# Culture medium from mouse OT-I CD8+ T cells 10 hours after anti-CD3/CD28 activation

Splenic and lymph node CD8+ T cells from OT-I mice, which carry a transgenic T cell receptor for an ovalbumin peptide, were activated by plate-bound anti-CD3 and soluble anti-CD28. These antibodies mimic antigen recognition and co-stimulation, which drives the cells into growth, glycolysis and proliferation. The medium was collected after 10 hours and its small molecules were measured with a targeted panel.

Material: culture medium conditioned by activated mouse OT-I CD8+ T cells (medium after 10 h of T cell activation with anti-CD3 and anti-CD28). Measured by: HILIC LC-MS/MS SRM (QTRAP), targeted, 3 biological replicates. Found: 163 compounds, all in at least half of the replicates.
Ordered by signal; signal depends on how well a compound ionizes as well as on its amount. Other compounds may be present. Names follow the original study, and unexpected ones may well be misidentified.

Rank	Metabolite
1	Lactic acid
2	Arginine
3	Nicotinamide
4	Leucine or Isoleucine
5	Glutamine
6	Glutamic acid
7	Histidine
8	Urea
9	Aspartic acid
10	Cystine
11	Asparagine
12	Pyridoxine
13	Serine
14	Hydroxyproline
15	Phenylalanine
16	Creatinine
17	Methylhistidine
18	Biotin
19	Threonine
20	Guanidinosuccinic acid
21	GMP
22	Pantothenic acid
23	N6-Acetyllysine
24	Citric acid or Isocitric acid
25	Methionine
26	Proline
27	Thiamine
28	Pyroglutamic acid
29	Glycerophosphocholine
30	Lysine
31	Fumaric acid
32	Orotic acid
33	Maleic acid
34	2-Oxoisovaleric acid
35	Carnitine
36	Citrulline
37	N-Acetylornithine
38	Alanine
39	N-Acetylglutamic acid
40	Malic acid
41	Creatine
42	Citric acid
43	Ornithine
44	Sarcosine
45	Methylmalonic acid
46	Succinic acid
47	Tryptophan
48	Dimethylarginine
49	Xanthine
50	Dihydroorotic acid
51	Allantoin
52	Methylnicotinamide
53	N-Acetylglutamine
54	Valine
55	Hypoxanthine
56	Glucosamine
57	dTMP
58	1-Pyrroline-5-carboxylic acid
59	2-Hydroxyglutaric acid
60	Tyrosine
61	4-Hydroxybenzoic acid
62	3-Methylphenylacetic acid
63	Ribose phosphate
64	dGDP
65	ADP
66	Pyruvic acid
67	Hydroxyphenylacetic acid
68	Methionine sulfoxide
69	Citramalic acid
70	Uric acid
71	Cysteine
72	Thymine
73	Aconitic acid
74	Cytidine
75	Glucose
76	Imidazoleacetic acid
77	Imidazole
78	Riboflavin
79	Quinolinic acid
80	Shikimic acid
81	UDP-glucose
82	2-Isopropylmalic acid
83	Anthranilic acid
84	UDP-N-acetylglucosamine
85	4-Aminobenzoic acid
86	Folic acid
87	Cholesterol sulfate
88	Ethanolamine
89	Acetylphosphate
90	myo-Inositol
91	S-Ribosylhomocysteine
92	Purine
93	1,3-Bisphosphoglyceric acid
94	Uracil
95	Aminoadipic acid
96	Citraconic acid
97	Isocitric acid
98	Cystathionine
99	O-Acetylserine
100	S-Methylcysteine
101	Phosphoenolpyruvic acid
102	Adenine
103	Ascorbic acid
104	Argininosuccinic acid
105	Glyceric acid
106	Indole-3-carboxylic acid
107	Indole
108	Uridine
109	Oxaloacetic acid
110	ATP
111	Taurine
112	2-Oxobutanoic acid
113	Nicotinic acid
114	Glutathione
115	Acetoacetic acid
116	Glucose 1-phosphate
117	5'-Methylthioadenosine
118	Kynurenine
119	CMP
120	Shikimate 3-phosphate
121	7-Methylguanosine
122	Carbamoyl phosphate
123	Octulose 1,8-bisphosphate
124	Xanthurenic acid
125	Glycine
126	Homoserine
127	6-Phosphogluconic acid
128	Pyrophosphate
129	Homocysteine
130	Inosine
131	N-Carbamoylaspartic acid
132	Guanosine
133	Spermidine
134	1-Methyladenosine
135	Adenosine
136	Fructose 1,6-bisphosphate
137	FMN
138	Cytosine
139	3-Methylthiopropionic acid
140	Deoxyinosine
141	Phenyllactic acid
142	Octulose phosphate
143	N-Acetylalanine
144	Fructose 6-phosphate
145	Hydroxyisocaproic acid
146	GABA
147	Deoxyguanosine
148	Coenzyme A
149	NMN
150	Atrolactic acid
151	5-Methyltetrahydrofolic acid
152	dUMP
153	Trehalose 6-phosphate
154	S-Adenosylmethioninamine
155	Glucosamine 1-phosphate
156	Deoxyadenosine
157	Deoxyuridine
158	Farnesyl pyrophosphate
159	Prephenic acid
160	GTP
161	Histidinol
162	2-Oxohexanoic acid
163	Acadesine

After 10 hours the medium is still dominated by its own amino acids and vitamins, such as arginine, glutamine, leucine/isoleucine, nicotinamide and pyridoxine. Lactate, urea and creatinine most likely come from serum added to the medium. Detection efficiency differs between compounds, so poorly ionizing components such as glucose rank lower than their concentration would suggest.